## rpoA – DNA-directed RNA polymerase subunit alpha in Citrobacter rodentium

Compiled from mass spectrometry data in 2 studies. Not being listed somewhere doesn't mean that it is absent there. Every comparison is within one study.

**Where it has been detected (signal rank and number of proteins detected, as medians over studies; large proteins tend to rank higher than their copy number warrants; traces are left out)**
- colon epithelium (Mus musculus with Citrobacter rodentium) | #3700 of 6300 (1 study)

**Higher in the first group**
- EpCAM+ colonic epithelial cells sorted from distal colon of C57BL/6 mice | wild-type C. rodentium-attached cells (6 dpi) vs uninfected | 16-fold (n=3)
- EpCAM+ colonic epithelial cells sorted from distal colon of C57BL/6 mice | CRM12 C. rodentium-attached cells (6 dpi) vs uninfected | 6.2-fold (n=3)
- EpCAM+ colonic epithelial cells sorted from distal colon of C57BL/6 mice | C. rodentium-attached vs non-attached cells, wild-type infection at 6 dpi | 10-fold (n=3)
- EpCAM+ colonic epithelial cells sorted from distal colon of C57BL/6 mice | C. rodentium-attached vs non-attached cells, CRM12 infection at 6 dpi | 4.5-fold (n=3)